Homo sapiens HERV-H LTR-associating protein 2 (HHLA2)

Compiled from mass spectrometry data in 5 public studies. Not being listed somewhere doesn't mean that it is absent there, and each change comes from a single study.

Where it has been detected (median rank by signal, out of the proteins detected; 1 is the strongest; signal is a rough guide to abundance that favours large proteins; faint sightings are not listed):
  feces  no. 390 of 610 (1 study)
  intestinal organoid monolayers (Homo sapiens with microbial community)  no. 1400 of 6300 (1 study)
  jejunal enterocytes  no. 2700 of 6200 (1 study)
  colon goblet cells  no. 4000 of 6800 (1 study)
  colon organoids  no. 5100 of 7400 (1 study)

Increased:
  differentiated cells vs stem cells [differentiated epithelial cells of human colon organoids grown in vitro vs stem cells of human colon organoids grown in vitro]: 1.7× (n=3)

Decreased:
  squamous cell carcinoma vs adenocarcinoma [early-stage non-small cell lung cancer tumours]: 1.9× (n=32)